Title: LOC106575321, Hemopexin in Salmo salar

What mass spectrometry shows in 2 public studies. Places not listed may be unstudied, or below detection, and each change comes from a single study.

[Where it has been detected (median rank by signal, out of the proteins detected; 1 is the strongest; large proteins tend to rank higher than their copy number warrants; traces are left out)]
pituitary gland | #320 of 9400 (1 study)
telencephalon | #680 of 9700 (1 study)
foodcrust | #110 of 190 (1 study)
medulla oblongata | #850 of 9100 (1 study)
optic tectum | #910 of 9400 (1 study)
cerebellum | #1000 of 9300 (1 study)